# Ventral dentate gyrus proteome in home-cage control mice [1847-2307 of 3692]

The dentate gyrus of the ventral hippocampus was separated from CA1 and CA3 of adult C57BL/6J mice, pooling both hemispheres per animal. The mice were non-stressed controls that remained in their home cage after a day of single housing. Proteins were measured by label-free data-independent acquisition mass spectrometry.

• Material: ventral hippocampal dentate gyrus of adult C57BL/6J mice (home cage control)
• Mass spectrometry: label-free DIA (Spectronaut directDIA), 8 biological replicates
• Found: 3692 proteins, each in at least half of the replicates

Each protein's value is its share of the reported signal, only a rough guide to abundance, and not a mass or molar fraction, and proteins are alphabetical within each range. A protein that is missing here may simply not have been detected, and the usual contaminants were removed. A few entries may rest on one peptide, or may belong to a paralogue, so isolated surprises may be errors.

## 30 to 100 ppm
• Abce1
• Abhd14b
• Ablim1
• Abracl
• Acbd3
• Acbd6
• Acsl1
• Acsl3
• Acss2
• Actr1a
• Adam10
• Adcy5
• Adgrl3
• Adprs
• Adsl
• Agfg2
• Agpat3
• Ahsg
• Akt1s1
• Aldh1a1
• Anp32b
• Anp32e
• Apbb1
• Api5
• Apoa1
• Arfgef1
• Arfgef2
• Arhgap35
• Arhgef9
• Arl6
• Armc8
• Arpin
• Asah1
• Asl
• Asns
• Aspa
• Asphd2
• Atat1
• Atcay
• Atg7
• Atp6v1g1
• Atpaf1
• Avl9
• Babam2
• Banf1
• Bax
• Bcas1
• Bcas3
• Bcat2
• Bckdhb
• Begain
• Bola2
• Brsk1
• Bzw1
• Cadps2
• Camsap3
• Caprin1
• Capza1
• Cat
• Cbs
• Cbx3
• Cd38
• Cd9
• Cd99l2
• Cep170b
• Cers1
• Cfap418
• Chmp5
• Chmp6
• Chp1
• Cisd2
• Ckap4
• Clasp1
• Cldn11
• Clip1
• Clns1a
• Clptm1
• Clvs1
• Cnnm1
• Cntfr
• Cntn2
• Col4a2
• Comt
• Copb1
• Copg1
• Cops6
• Coq3
• Coq9
• Cpne1
• Cpsf6
• Cpsf7
• Crbn
• Creld1
• Crtac1
• Cryzl1
• Csnk1a1
• Csnk1d
• Cstf3
• Ctnna1
• Ctnnd1
• Cul1
• Cul2
• Cyb5a
• Cyld
• Cyth1
• Czib
• Dctn6
• Dcun1d1
• Ddah2
• Denr
• Dgke
• Dgkq
• Dhodh
• Dhrs4
• Dip2a
• Dlgap2
• Dmac2l
• Dmwd
• Dnaja4
• Dnajb1
• Dnajb4
• Dock4
• Dpp3
• Dtna
• Dynll1
• Eea1
• Eftud2
• Eif2s2
• Eif2s3x
• Eif3d
• Eif3k
• Eif3l
• Eif4g3
• Eif5
• Eif6
• Elavl2
• Elp1
• Elp3
• Emc1
• Emc2
• Emd
• Epg5
• Eri3
• Ermp1
• Erp44
• Ethe1
• Exoc2
• Exoc3
• Exoc5
• Fabp7
• Faf2
• Faim2
• Fam120c
• Fbl
• Fbxo22
• Fcsk
• Fkbp1b
• Flna
• Frrs1l
• Fry
• Ftl1
• Fuom
• G6pdx
• Gabrb2
• Gde1
• Gfer
• Gfm1
• Gga1
• Gga3
• Ggps1
• Ghitm
• Gipc1
• Gja1
• Glg1
• Gmds
• Gmppa
• Gmpr2
• Gng10
• Gnpda1
• Golga4
• Gpc4
• Grip1
• Gripap1
• Grm7
• Gstm7
• Gstz1
• Gtpbp1
• Hcfc1
• Hcn1
• Hdac11
• Hint3
• Hip1r
• Hnrnpa0
• Hnrnpdl
• Hnrnpf
• Hnrnpll
• Hnrnpul1
• Hook3
• Ide
• Idi1
• Ildr2
• Ipo4
• Iscu
• Itgav
• Itm2c
• Itsn1
• Jam3
• Jpt1
• Katnal1
• Kcna1
• Kcnc1
• Kcnip4
• Kctd4
• Kgd4
• Khdrbs3
• Kifap3
• Kit
• Klhl22
• Kyat3
• Lamtor1
• Larp1
• Letmd1
• Lgals1
• Llgl1
• Lman2
• Lrpap1
• Lrrc8a
• Lrrtm1
• Lsm4
• Luc7l2
• Luc7l3
• Lysmd1
• Lztfl1
• Man2c1
• Map1lc3b
• Map2k2
• Mapk10
• Mapk9
• Marcksl1
• Mblac2
• Mboat7
• Mcee
• Me2
• Mgst3
• Micu1
• Mmab
• Mrps34
• Mtfr1l
• Mtmr9
• Mtnd5
• Mtss2
• Myo6
• Naa15
• Nans
• Nat14
• Nck2
• Ncstn
• Ndufab1
• Ndufs6
• Nedd4
• Neo1
• Nf1
• Nisch
• Nlgn2
• Nme3
• Nmt2
• Nop56
• Npc2
• Nras
• Nsmf
• Nt5c2
• Nudcd3
• Nudt9
• Olfm1
• Opalin
• Pabpn1
• Padi2
• Pak3
• Pcyox1l
• Pde6d
• Pdpk1
• Pdpr
• Pdxdc1
• Pef1
• Pfdn5
• Pfdn6
• Pgam5
• Pgm3
• Phpt1
• Picalm
• Pick1
• Pik3c3
• Pik3r4
• Pin1
• Pithd1
• Pitpnc1
• Pitrm1
• Plaa
• Plbd2
• Plcg1
• Plch2
• Plxnb1
• Ppm1f
• Ppp1r12a
• Ppp1r1b
• Ppp2r5a
• Ppp6c
• Pptc7
• Prkaa1
• Prmt5
• Prnp
• Prodh
• Prpsap1
• Psip1
• Psma8
• Ptcd3
• Ptgr2
• Ptgr3
• Ptk2
• Ptma
• Ptpn23
• Ptpre
• Ptprg
• Purg
• Pycr2
• Q8VE95 UPF0598 protein C8orf82 homolog
• Qars1
• Rab15
• Rab3gap1
• Rab9a
• Rabep1
• Rabgap1
• Rabggtb
• Rac3
• Rae1
• Ranbp3
• Rap1gap
• Rasgrp1
• Rbbp9
• Rbm39
• Rbp1
• Rcn2
• Reep1
• Reep5
• Rftn2
• Rgs7bp
• Rhog
• Ric8a
• Rmdn1
• Rmdn3
• Rnmt
• Rnps1
• Rps24
• Rptor
• Rtn4ip1
• S1pr1
• Safb
• Sar1a
• Sarnp
• Sart3
• Scn1a
• Scn1b
• Scrn3
• Sdc4
• Sec13
• Serbp1
• Sf3a3
• Sgsm1
• Sgtb
• Shisa6
• Skt
• Slc12a2
• Slc16a1
• Slc17a6
• Slc1a1
• Slc25a1
• Slc25a51
• Slc27a1
• Slc2a13
• Slc30a1
• Slc39a10
• Slc44a1
• Slc44a2
• Slk
• Smyd5
• Snap29
• Snrnp200
• Snrpa
• Snx5
• Sort1
• Srgap2
• Srp68
• Srpk2
• Srrm2
• Srsf10
• Ssr4
• Stoml2
• Stxbp5l
• Stxbp6
• Svop
• Synj2bp
• Tcea1
• Tceal5
• Tecr
• Tenm2
• Tfrc
• Thbs4
• Thnsl1
• Tigar
• Timm10
• Timm10b
• Tmed2
• Tmem43
• Tnfaip8l3
• Tnpo2
• Top1
• Tpd52
• Tpd52l2
• Tra2a
• Trap1
• Trappc9
• Trio
• Tsc2
• Tsfm
• Tsg101
• Ttc1
• Ttc9b
• Ttll12
• Tusc2
• Tusc3
• Txndc12
• Txndc5
• Uba5
• Ubap2l
• Ube2z
• Ube3a
• Ubfd1
• Ubl4a
• Ubr4
• Uchl5
• Ufm1
• Uggt1
• Usp7
• Vamp7
• Vcam1
• Vps13c
• Vps16
• Vps18
• Vps28
• Vps33a
• Vps33b
• Vps50
• Vps52
• Vwa8
• Wdfy3
• Wdr45
• Wfs1
• Wipi2
• Xkr4
• Zfr
• Zranb2